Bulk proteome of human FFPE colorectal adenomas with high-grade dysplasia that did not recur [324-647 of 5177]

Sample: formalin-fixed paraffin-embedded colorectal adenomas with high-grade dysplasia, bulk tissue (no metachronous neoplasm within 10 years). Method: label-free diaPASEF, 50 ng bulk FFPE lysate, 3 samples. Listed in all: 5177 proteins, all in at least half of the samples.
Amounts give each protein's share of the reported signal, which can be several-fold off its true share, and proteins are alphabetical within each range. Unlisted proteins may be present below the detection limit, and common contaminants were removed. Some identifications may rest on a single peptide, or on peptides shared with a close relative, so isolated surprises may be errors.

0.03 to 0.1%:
{"gene": "A0A1B0GU03", "protein_name": "Cathepsin D"}
{"gene": "ACADM", "protein_name": "Medium-chain specific acyl-CoA dehydrogenase, mitochondrial"}
{"gene": "ACADVL", "protein_name": "Very long-chain specific acyl-CoA dehydrogenase, mitochondrial"}
{"gene": "ACBD5", "protein_name": "Acyl-CoA-binding domain-containing protein 5"}
{"gene": "ACO2", "protein_name": "Aconitate hydratase, mitochondrial"}
{"gene": "ACTA1", "protein_name": "Actin, alpha skeletal muscle"}
{"gene": "ACTR2", "protein_name": "Actin-related protein 2"}
{"gene": "AGR3", "protein_name": "Anterior gradient protein 3"}
{"gene": "AHNAK", "protein_name": "Neuroblast differentiation-associated protein AHNAK"}
{"gene": "ALDH1B1", "protein_name": "Aldehyde dehydrogenase X, mitochondrial"}
{"gene": "ALDH9A1", "protein_name": "4-trimethylaminobutyraldehyde dehydrogenase"}
{"gene": "ANXA1", "protein_name": "Annexin A1"}
{"gene": "ANXA11", "protein_name": "Annexin A11"}
{"gene": "ANXA6", "protein_name": "Annexin A6"}
{"gene": "AOC3", "protein_name": "Amine oxidase [copper-containing] 3"}
{"gene": "AP3B1", "protein_name": "AP-3 complex subunit beta-1"}
{"gene": "APEX1", "protein_name": "DNA repair nuclease/redox regulator APEX1"}
{"gene": "API5", "protein_name": "Apoptosis inhibitor 5"}
{"gene": "APMAP", "protein_name": "Adipocyte plasma membrane-associated protein"}
{"gene": "APRT", "protein_name": "Adenine phosphoribosyltransferase"}
{"gene": "ARF4", "protein_name": "ADP-ribosylation factor 4"}
{"gene": "ARHGDIA", "protein_name": "Rho GDP-dissociation inhibitor 1"}
{"gene": "ARPC2", "protein_name": "Actin-related protein 2/3 complex subunit 2"}
{"gene": "ARPC4", "protein_name": "Actin-related protein 2/3 complex subunit 4"}
{"gene": "ARPC5", "protein_name": "Actin-related protein 2/3 complex subunit 5"}
{"gene": "ATP5ME", "protein_name": "ATP synthase F(0) complex subunit e, mitochondrial"}
{"gene": "BANF1", "protein_name": "Barrier-to-autointegration factor"}
{"gene": "BSG", "protein_name": "Basigin"}
{"gene": "BTAF1", "protein_name": "TATA-binding protein-associated factor 172"}
{"gene": "C1QA", "protein_name": "Complement C1q subcomponent subunit A"}
{"gene": "CALR", "protein_name": "Calreticulin"}
{"gene": "CAPG", "protein_name": "Macrophage-capping protein"}
{"gene": "CAPNS1", "protein_name": "Calpain small subunit 1"}
{"gene": "CAPZA1", "protein_name": "F-actin-capping protein subunit alpha-1"}
{"gene": "CAPZB", "protein_name": "F-actin-capping protein subunit beta"}
{"gene": "CCT2", "protein_name": "T-complex protein 1 subunit beta"}
{"gene": "CCT6A", "protein_name": "T-complex protein 1 subunit zeta"}
{"gene": "CCT7", "protein_name": "T-complex protein 1 subunit eta"}
{"gene": "CDC27", "protein_name": "Cell division cycle protein 27 homolog"}
{"gene": "CDC37", "protein_name": "Hsp90 co-chaperone Cdc37"}
{"gene": "CKAP4", "protein_name": "Cytoskeleton-associated protein 4"}
{"gene": "CLDN3", "protein_name": "Claudin-3"}
{"gene": "CLTA", "protein_name": "Clathrin light chain A"}
{"gene": "CLTB", "protein_name": "Clathrin light chain B"}
{"gene": "CMPK1", "protein_name": "UMP-CMP kinase"}
{"gene": "CNN1", "protein_name": "Calponin-1"}
{"gene": "CNN2", "protein_name": "Calponin"}
{"gene": "COBL", "protein_name": "Protein cordon-bleu"}
{"gene": "COL4A2", "protein_name": "Collagen alpha-2(IV) chain"}
{"gene": "COL5A1", "protein_name": "Collagen alpha-1(V) chain"}
{"gene": "COPA", "protein_name": "Coatomer subunit alpha"}
{"gene": "COPB1", "protein_name": "Coatomer subunit beta"}
{"gene": "CORO1A", "protein_name": "Coronin-1A"}
{"gene": "COX7A2", "protein_name": "Cytochrome c oxidase subunit 7A2, mitochondrial"}
{"gene": "CSTB", "protein_name": "Cystatin-B"}
{"gene": "CTNNB1", "protein_name": "Catenin beta-1"}
{"gene": "CTTN", "protein_name": "Src substrate cortactin"}
{"gene": "CTTNBP2", "protein_name": "Cortactin-binding protein 2"}
{"gene": "CYB5R3", "protein_name": "NADH-cytochrome b5 reductase 3"}
{"gene": "CYCS", "protein_name": "Cytochrome c"}
{"gene": "DDX1", "protein_name": "ATP-dependent RNA helicase DDX1"}
{"gene": "DLD", "protein_name": "Dihydrolipoyl dehydrogenase, mitochondrial"}
{"gene": "DLST", "protein_name": "Dihydrolipoyllysine-residue succinyltransferase component of 2-oxoglutarate dehydrogenase complex, mitochondrial"}
{"gene": "DSG2", "protein_name": "Desmoglein-2"}
{"gene": "DSTN", "protein_name": "Destrin"}
{"gene": "DYNC1H1", "protein_name": "Cytoplasmic dynein 1 heavy chain 1"}
{"gene": "EEF1B2", "protein_name": "Elongation factor 1-beta"}
{"gene": "EEF1D", "protein_name": "Elongation factor 1-delta"}
{"gene": "EIF3B", "protein_name": "Eukaryotic translation initiation factor 3 subunit B"}
{"gene": "EIF4A1", "protein_name": "Eukaryotic initiation factor 4A-I"}
{"gene": "EIF4G1", "protein_name": "Eukaryotic translation initiation factor 4 gamma 1"}
{"gene": "EIF6", "protein_name": "Eukaryotic translation initiation factor 6"}
{"gene": "ELAVL1", "protein_name": "ELAV-like protein 1"}
{"gene": "EPB41L2", "protein_name": "Band 4.1-like protein 2"}
{"gene": "EPB41L4B", "protein_name": "Band 4.1-like protein 4B"}
{"gene": "EPRS1", "protein_name": "Bifunctional glutamate/proline--tRNA ligase"}
{"gene": "ERP44", "protein_name": "Endoplasmic reticulum resident protein 44"}
{"gene": "ESD", "protein_name": "S-formylglutathione hydrolase"}
{"gene": "FASN", "protein_name": "Fatty acid synthase"}
{"gene": "FBN1", "protein_name": "Fibrillin-1"}
{"gene": "FCHO1", "protein_name": "FCH and mu domain containing endocytic adaptor 1"}
{"gene": "FGB", "protein_name": "Fibrinogen beta chain"}
{"gene": "FLNB", "protein_name": "Filamin-B"}
{"gene": "FLNC", "protein_name": "Filamin-C"}
{"gene": "FUBP1", "protein_name": "Far upstream element-binding protein 1"}
{"gene": "GALE", "protein_name": "UDP-glucose 4-epimerase"}
{"gene": "GART", "protein_name": "Trifunctional purine biosynthetic protein adenosine-3"}
{"gene": "GDI2", "protein_name": "Rab GDP dissociation inhibitor beta"}
{"gene": "GFPT1", "protein_name": "Glutamine--fructose-6-phosphate aminotransferase [isomerizing] 1"}
{"gene": "GFUS", "protein_name": "GDP-L-fucose synthase"}
{"gene": "GLO1", "protein_name": "Lactoylglutathione lyase"}
{"gene": "GLOD4", "protein_name": ""}
{"gene": "GLUD1", "protein_name": "Glutamate dehydrogenase 1, mitochondrial"}
{"gene": "GPA33", "protein_name": "Cell surface A33 antigen"}
{"gene": "GPX2", "protein_name": "Glutathione peroxidase 2"}
{"gene": "GSS", "protein_name": "Glutathione synthetase"}
{"gene": "GSTP1", "protein_name": "Glutathione S-transferase P"}
{"gene": "H1-0", "protein_name": "Histone H1.0"}
{"gene": "H1-3", "protein_name": "Histone H1.3"}
{"gene": "HADHA", "protein_name": "Trifunctional enzyme subunit alpha, mitochondrial"}
{"gene": "HDGF", "protein_name": "Hepatoma-derived growth factor"}
{"gene": "HDHD3", "protein_name": "Haloacid dehalogenase-like hydrolase domain-containing protein 3"}
{"gene": "HELB", "protein_name": "DNA helicase B"}
{"gene": "HEXA", "protein_name": "Beta-hexosaminidase subunit alpha"}
{"gene": "HINT1", "protein_name": "Adenosine 5'-monophosphoramidase HINT1"}
{"gene": "HK1", "protein_name": "Hexokinase-1"}
{"gene": "HLA-B", "protein_name": "HLA class I histocompatibility antigen, B alpha chain"}
{"gene": "HNRNPA0", "protein_name": "Heterogeneous nuclear ribonucleoprotein A0"}
{"gene": "HNRNPD", "protein_name": "Heterogeneous nuclear ribonucleoprotein D0"}
{"gene": "HNRNPDL", "protein_name": "Heterogeneous nuclear ribonucleoprotein D-like"}
{"gene": "HNRNPL", "protein_name": "Heterogeneous nuclear ribonucleoprotein L"}
{"gene": "HP", "protein_name": "Haptoglobin"}
{"gene": "HSD17B4", "protein_name": "Peroxisomal multifunctional enzyme type 2"}
{"gene": "HSP90AB4P", "protein_name": "Putative heat shock protein HSP 90-beta 4"}
{"gene": "HSPB1", "protein_name": "Heat shock protein beta-1"}
{"gene": "IDH2", "protein_name": "Isocitrate dehydrogenase [NADP], mitochondrial"}
{"gene": "IGKV3-20", "protein_name": "Immunoglobulin kappa variable 3-20"}
{"gene": "IGKV3-7", "protein_name": "Probable non-functional immunoglobulin kappa variable 3-7"}
{"gene": "IGLC2", "protein_name": "Immunoglobulin lambda constant 2"}
{"gene": "ILF3", "protein_name": "Interleukin enhancer-binding factor 3"}
{"gene": "IMMT", "protein_name": "MICOS complex subunit MIC60"}
{"gene": "INPP4B", "protein_name": "Inositol polyphosphate 4-phosphatase type II"}
{"gene": "INVS", "protein_name": "Inversin"}
{"gene": "ITGA6", "protein_name": "Integrin alpha-6"}
{"gene": "ITPRID1", "protein_name": "Protein ITPRID1"}
{"gene": "JCHAIN", "protein_name": "Immunoglobulin J chain"}
{"gene": "KHSRP", "protein_name": "Far upstream element-binding protein 2"}
{"gene": "KIFBP", "protein_name": "KIF-binding protein"}
{"gene": "LAMP2", "protein_name": "Lysosome-associated membrane glycoprotein 2"}
{"gene": "LBR", "protein_name": "Delta(14)-sterol reductase LBR"}
{"gene": "LGALS9", "protein_name": "Galectin-9"}
{"gene": "LIMA1", "protein_name": "LIM domain and actin-binding protein 1"}
{"gene": "LRIG1", "protein_name": "Leucine-rich repeats and immunoglobulin-like domains protein 1"}
{"gene": "LRPPRC", "protein_name": "Leucine-rich PPR motif-containing protein, mitochondrial"}
{"gene": "LSM3", "protein_name": "U6 snRNA-associated Sm-like protein LSm3"}
{"gene": "LSM8", "protein_name": "U6 snRNA-associated Sm-like protein LSm8"}
{"gene": "LYPLA1", "protein_name": "Acyl-protein thioesterase 1"}
{"gene": "LYZ", "protein_name": "Lysozyme C"}
{"gene": "MACF1", "protein_name": "Microtubule actin crosslinking factor 1"}
{"gene": "MAL2", "protein_name": "Protein MAL2"}
{"gene": "MAOA", "protein_name": "Amine oxidase [flavin-containing] A"}
{"gene": "MCU", "protein_name": "Calcium uniporter protein, mitochondrial"}
{"gene": "MLEC", "protein_name": "Malectin"}
{"gene": "MTCH2", "protein_name": "Mitochondrial carrier homolog 2"}
{"gene": "MTHFD1", "protein_name": "C-1-tetrahydrofolate synthase, cytoplasmic"}
{"gene": "MUC2", "protein_name": "Mucin 2, oligomeric mucus/gel-forming"}
{"gene": "MUC5B", "protein_name": "Mucin-5B"}
{"gene": "MYL1", "protein_name": "Myosin light chain 1/3, skeletal muscle isoform"}
{"gene": "MYO1D", "protein_name": "Unconventional myosin-Id"}
{"gene": "NANS", "protein_name": "N-acetylneuraminate-9-phosphate synthase"}
{"gene": "NAP1L4", "protein_name": "Nucleosome assembly protein 1-like 4"}
{"gene": "NCOA5", "protein_name": "Nuclear receptor coactivator 5"}
{"gene": "NDUFB11", "protein_name": "NADH dehydrogenase [ubiquinone] 1 beta subcomplex subunit 11, mitochondrial"}
{"gene": "NDUFS2", "protein_name": "NADH dehydrogenase [ubiquinone] iron-sulfur protein 2, mitochondrial"}
{"gene": "NID2", "protein_name": "Nidogen-2"}
{"gene": "NIPSNAP2", "protein_name": "Protein NipSnap homolog 2"}
{"gene": "NME1", "protein_name": "Nucleoside diphosphate kinase A"}
{"gene": "NOP56", "protein_name": "Nucleolar protein 56"}
{"gene": "OCRL", "protein_name": "Inositol polyphosphate 5-phosphatase OCRL"}
{"gene": "OGDHL", "protein_name": "2-oxoglutarate dehydrogenase-like, mitochondrial"}
{"gene": "PABPC1", "protein_name": "Polyadenylate-binding protein 1"}
{"gene": "PCBD1", "protein_name": "Pterin-4-alpha-carbinolamine dehydratase"}
{"gene": "PCBP2", "protein_name": "Poly(rC)-binding protein 2"}
{"gene": "PCK2", "protein_name": "Phosphoenolpyruvate carboxykinase [GTP], mitochondrial"}
{"gene": "PCNT", "protein_name": "Pericentrin"}
{"gene": "PDHA1", "protein_name": "Pyruvate dehydrogenase E1 component subunit alpha, somatic form, mitochondrial"}
{"gene": "PDIA4", "protein_name": "Protein disulfide-isomerase A4"}
{"gene": "PEBP1", "protein_name": "Phosphatidylethanolamine-binding protein 1"}
{"gene": "PGLS", "protein_name": "6-phosphogluconolactonase"}
{"gene": "PGM2", "protein_name": "Phosphopentomutase"}
{"gene": "PGRMC1", "protein_name": "Membrane-associated progesterone receptor component 1"}
{"gene": "PKP2", "protein_name": "Plakophilin-2"}
{"gene": "PKP3", "protein_name": "Plakophilin-3"}
{"gene": "PMS1", "protein_name": "PMS1 protein homolog 1"}
{"gene": "POF1B", "protein_name": "Protein POF1B"}
{"gene": "PPA2", "protein_name": "Inorganic pyrophosphatase 2, mitochondrial"}
{"gene": "PRKAR2A", "protein_name": "cAMP-dependent protein kinase type II-alpha regulatory subunit"}
{"gene": "PRKDC", "protein_name": "DNA-dependent protein kinase catalytic subunit"}
{"gene": "PSMA1", "protein_name": "Proteasome subunit alpha type-1"}
{"gene": "PSMA5", "protein_name": "Proteasome subunit alpha type-5"}
{"gene": "PSMB2", "protein_name": "Proteasome subunit beta type-2"}
{"gene": "PSMB4", "protein_name": "Proteasome subunit beta type-4"}
{"gene": "PSMB6", "protein_name": "Proteasome subunit beta type-6"}
{"gene": "PSMC1", "protein_name": "26S proteasome regulatory subunit 4"}
{"gene": "PSME1", "protein_name": "Proteasome activator complex subunit 1"}
{"gene": "PTGES3", "protein_name": "Prostaglandin E synthase 3"}
{"gene": "PTMA", "protein_name": "Prothymosin alpha"}
{"gene": "PTPN20", "protein_name": "Tyrosine-protein phosphatase non-receptor type 20"}
{"gene": "PYGB", "protein_name": "Glycogen phosphorylase, brain form"}
{"gene": "QRICH2", "protein_name": "Glutamine rich 2"}
{"gene": "RAB26", "protein_name": "Ras-related protein Rab-26"}
{"gene": "RAD23B", "protein_name": "UV excision repair protein RAD23 homolog B"}
{"gene": "RALY", "protein_name": "RNA-binding protein Raly"}
{"gene": "RARS1", "protein_name": "Arginine--tRNA ligase, cytoplasmic"}
{"gene": "RARS2", "protein_name": "Probable arginine--tRNA ligase, mitochondrial"}
{"gene": "RBM39", "protein_name": "RNA-binding protein 39"}
{"gene": "RBMXL3", "protein_name": "RNA-binding motif protein, X-linked-like-3"}
{"gene": "RCC1", "protein_name": "Regulator of chromosome condensation"}
{"gene": "RNASE3", "protein_name": "Eosinophil cationic protein"}
{"gene": "RNH1", "protein_name": "Ribonuclease inhibitor"}
{"gene": "RNPEP", "protein_name": "Aminopeptidase B"}
{"gene": "RPL10", "protein_name": "Ribosomal protein L10"}
{"gene": "RPL11", "protein_name": "Large ribosomal subunit protein uL5"}
{"gene": "RPL13A", "protein_name": "Large ribosomal subunit protein uL13"}
{"gene": "RPL17", "protein_name": "Large ribosomal subunit protein uL22"}
{"gene": "RPL23", "protein_name": "Large ribosomal subunit protein uL14"}
{"gene": "RPL27", "protein_name": "Large ribosomal subunit protein eL27"}
{"gene": "RPL29", "protein_name": "Large ribosomal subunit protein eL29"}
{"gene": "RPL7A", "protein_name": "Large ribosomal subunit protein eL8"}
{"gene": "RPL9", "protein_name": "Large ribosomal subunit protein uL6"}
{"gene": "RPLP0", "protein_name": "Large ribosomal subunit protein uL10"}
{"gene": "RPLP2", "protein_name": "Large ribosomal subunit protein P2"}
{"gene": "RPN2", "protein_name": "Dolichyl-diphosphooligosaccharide--protein glycosyltransferase subunit 2"}
{"gene": "RPS10", "protein_name": "Small ribosomal subunit protein eS10"}
{"gene": "RPS4X", "protein_name": "Small ribosomal subunit protein eS4, X isoform"}
{"gene": "SAG", "protein_name": "S-arrestin"}
{"gene": "SARNP", "protein_name": "SAP domain-containing ribonucleoprotein"}
{"gene": "SERPINA1", "protein_name": "Alpha-1-antitrypsin"}
{"gene": "SERPINA3", "protein_name": "Serpin family A member 3"}
{"gene": "SERPINB6", "protein_name": "Serpin B6"}
{"gene": "SERPINB8", "protein_name": "Serpin B8"}
{"gene": "SF3B2", "protein_name": "Splicing factor 3b subunit 2"}
{"gene": "SFPQ", "protein_name": "Splicing factor, proline- and glutamine-rich"}
{"gene": "SH3BGRL", "protein_name": "Adapter SH3BGRL"}
{"gene": "SHMT2", "protein_name": "Serine hydroxymethyltransferase, mitochondrial"}
{"gene": "SLC12A2", "protein_name": "Solute carrier family 12 member 2"}
{"gene": "SLC25A24", "protein_name": "Mitochondrial adenyl nucleotide antiporter SLC25A24"}
{"gene": "SLC25A5", "protein_name": "ADP/ATP translocase 2"}
{"gene": "SLIRP", "protein_name": "SRA stem-loop-interacting RNA-binding protein, mitochondrial"}
{"gene": "SND1", "protein_name": "Staphylococcal nuclease domain-containing protein 1"}
{"gene": "SNRPB", "protein_name": "Small nuclear ribonucleoprotein-associated proteins B and B'"}
{"gene": "SNRPD1", "protein_name": "Small nuclear ribonucleoprotein Sm D1"}
{"gene": "SNRPD2", "protein_name": "Small nuclear ribonucleoprotein Sm D2"}
{"gene": "SPINDOC", "protein_name": "Spindlin interactor and repressor of chromatin-binding protein"}
{"gene": "SRSF1", "protein_name": "Serine/arginine-rich splicing factor 1"}
{"gene": "SRSF6", "protein_name": "Serine/arginine-rich splicing factor 6"}
{"gene": "SRSF9", "protein_name": "Serine/arginine-rich splicing factor 9"}
{"gene": "SSR1", "protein_name": "Translocon-associated protein subunit alpha"}
{"gene": "SYNE1", "protein_name": "Nesprin-1"}
{"gene": "SYNGR2", "protein_name": "Synaptogyrin-2"}
{"gene": "TCP1", "protein_name": "T-complex protein 1 subunit alpha"}
{"gene": "TF", "protein_name": "Serotransferrin"}
{"gene": "THRAP3", "protein_name": "Thyroid hormone receptor-associated protein 3"}
{"gene": "TMED9", "protein_name": "Transmembrane emp24 domain-containing protein 9"}
{"gene": "TMEM109", "protein_name": "Voltage-gated monoatomic cation channel TMEM109"}
{"gene": "TPM2", "protein_name": "Tropomyosin beta chain"}
{"gene": "TRAP1", "protein_name": "Heat shock protein 75 kDa, mitochondrial"}
{"gene": "TRIM28", "protein_name": "Transcription intermediary factor 1-beta"}
{"gene": "TSPO", "protein_name": "Translocator protein"}
{"gene": "U2AF1L5", "protein_name": ""}
{"gene": "UBA1", "protein_name": "Ubiquitin-like modifier-activating enzyme 1"}
{"gene": "UGDH", "protein_name": "UDP-glucose 6-dehydrogenase"}
{"gene": "UQCRB", "protein_name": "Cytochrome b-c1 complex subunit 7"}
{"gene": "VASP", "protein_name": "Vasodilator-stimulated phosphoprotein"}
{"gene": "VDAC2", "protein_name": "Non-selective voltage-gated ion channel VDAC2"}
{"gene": "VIL1", "protein_name": "Villin-1"}
{"gene": "VPS35", "protein_name": "Vacuolar protein sorting-associated protein 35"}
{"gene": "VPS37B", "protein_name": "Vacuolar protein sorting-associated protein 37B"}
{"gene": "VPS4B", "protein_name": "Vacuolar protein sorting-associated protein 4B"}
{"gene": "WDR1", "protein_name": "WD repeat-containing protein 1"}
{"gene": "WDR33", "protein_name": "pre-mRNA 3' end processing protein WDR33"}
{"gene": "WIZ", "protein_name": "Protein Wiz"}
{"gene": "XRCC6", "protein_name": "X-ray repair cross-complementing protein 6"}
{"gene": "YBX1", "protein_name": "Y-box-binding protein 1"}
{"gene": "YIF1B", "protein_name": "Protein YIF1B"}

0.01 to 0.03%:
{"symbol": "AKR1A1", "description": "Aldo-keto reductase family 1 member A1"}
{"symbol": "ARHGAP12", "description": "Rho GTPase-activating protein 12"}
{"symbol": "ATP2A2", "description": "Sarcoplasmic/endoplasmic reticulum calcium ATPase 2"}
{"symbol": "BLVRB", "description": "Flavin reductase (NADPH)"}
{"symbol": "CAPN2", "description": "Calpain-2 catalytic subunit"}
{"symbol": "CARHSP1", "description": "Calcium-regulated heat-stable protein 1"}
{"symbol": "CAT", "description": "Catalase"}
{"symbol": "CD9", "description": "CD9 antigen"}
{"symbol": "CDH1", "description": "Cadherin-1"}
{"symbol": "CEP164", "description": "Centrosomal protein of 164 kDa"}
{"symbol": "CHCHD3", "description": "MICOS complex subunit MIC19"}
{"symbol": "CHDH", "description": "Choline dehydrogenase, mitochondrial"}
{"symbol": "CORO1B", "description": "Coronin-1B"}
{"symbol": "COX6B1", "description": "Cytochrome c oxidase subunit 6B1"}
{"symbol": "CRYZ", "description": "Quinone oxidoreductase"}
{"symbol": "CSE1L", "description": "Exportin-2"}
{"symbol": "CSRP1", "description": "Cysteine and glycine-rich protein 1"}
{"symbol": "CTNNA1", "description": "Catenin alpha-1"}
{"symbol": "DEFA1", "description": "Neutrophil defensin 1"}
{"symbol": "EIF3K", "description": "Eukaryotic translation initiation factor 3 subunit K"}
{"symbol": "EIF4H", "description": "Eukaryotic translation initiation factor 4H"}
{"symbol": "ETFA", "description": "Electron transfer flavoprotein subunit alpha, mitochondrial"}
{"symbol": "EWSR1", "description": "RNA-binding protein EWS"}
{"symbol": "FH", "description": "Fumarate hydratase, mitochondrial"}
{"symbol": "GCN1", "description": "Stalled ribosome sensor GCN1"}
{"symbol": "GNB2", "description": "G protein subunit beta 2"}
{"symbol": "GPAM", "description": "Glycerol-3-phosphate acyltransferase 1, mitochondrial"}
{"symbol": "GSR", "description": "Glutathione reductase, mitochondrial"}
{"symbol": "H2AC21", "description": "Histone H2A type 2-B"}
{"symbol": "HNRNPAB", "description": "Heterogeneous nuclear ribonucleoprotein A/B"}
{"symbol": "HP1BP3", "description": "Heterochromatin protein 1-binding protein 3"}
{"symbol": "HPX", "description": "Hemopexin"}
{"symbol": "IARS1", "description": "Isoleucine--tRNA ligase, cytoplasmic"}
{"symbol": "JPT1", "description": "Jupiter microtubule associated homolog 1"}
{"symbol": "KIF3B", "description": "Kinesin-like protein KIF3B"}
{"symbol": "MAP4", "description": "Microtubule-associated protein"}
{"symbol": "MARCKS", "description": "Myristoylated alanine-rich C-kinase substrate"}
{"symbol": "MPST", "description": "3-mercaptopyruvate sulfurtransferase"}
{"symbol": "PALM2AKAP2", "description": "PALM2-AKAP2 fusion protein"}
{"symbol": "PDCD4", "description": "Programmed cell death protein 4"}
{"symbol": "PPP2R1A", "description": "Serine/threonine-protein phosphatase 2A 65 kDa regulatory subunit A alpha isoform"}
{"symbol": "PSMA7", "description": "Proteasome subunit alpha type-7"}
{"symbol": "PSMC3", "description": "Proteasome 26S subunit, ATPase 3"}
{"symbol": "PTMS", "description": "Parathymosin"}
{"symbol": "RAB7A", "description": "Ras-related protein Rab-7a"}
{"symbol": "RCN1", "description": "Reticulocalbin-1"}
{"symbol": "RPL5", "description": "Large ribosomal subunit protein uL18"}
{"symbol": "RPS12", "description": "Small ribosomal subunit protein eS12"}
{"symbol": "RPS15A", "description": "Small ribosomal subunit protein uS8"}
{"symbol": "RUVBL2", "description": "RuvB-like 2"}
{"symbol": "SDHA", "description": "Succinate dehydrogenase [ubiquinone] flavoprotein subunit, mitochondrial"}
{"symbol": "SFN", "description": "14-3-3 protein sigma"}
{"symbol": "SSBP1", "description": "Single-stranded DNA-binding protein, mitochondrial"}
{"symbol": "STOML2", "description": "Stomatin-like protein 2, mitochondrial"}
{"symbol": "TFRC", "description": "Transferrin receptor protein 1"}
{"symbol": "TPSB2", "description": "Tryptase beta-2"}
{"symbol": "TXNDC17", "description": "Thioredoxin domain-containing protein 17"}
{"symbol": "UACA", "description": "Uveal autoantigen with coiled-coil domains and ankyrin repeats"}
{"symbol": "YWHAQ", "description": "14-3-3 protein theta"}